## metH, 5-methyltetrahydrofolate--homocysteine methyltransferase in Pseudomonas putida

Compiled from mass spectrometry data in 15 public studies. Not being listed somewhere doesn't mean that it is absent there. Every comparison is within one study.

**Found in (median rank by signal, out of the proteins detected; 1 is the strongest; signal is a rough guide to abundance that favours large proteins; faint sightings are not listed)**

- cultured cells: no. 500 of 2000 (14 studies, middle half 420 to 760)

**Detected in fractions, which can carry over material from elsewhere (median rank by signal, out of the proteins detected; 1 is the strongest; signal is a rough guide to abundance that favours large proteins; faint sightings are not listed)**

- cultured cells, membranes: no. 580 of 2400 (1 study)

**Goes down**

- evolved strain LSM1 vs parental strain JE3692, both in glucose minimal medium — cells of engineered Pseudomonas putida KT2440 strains — 2.4x (n=4)
- evolved strain LSM1 vs parental strain JE3692, both in high sugar mixture medium — cells of engineered Pseudomonas putida KT2440 strains — 3.2x (n=4)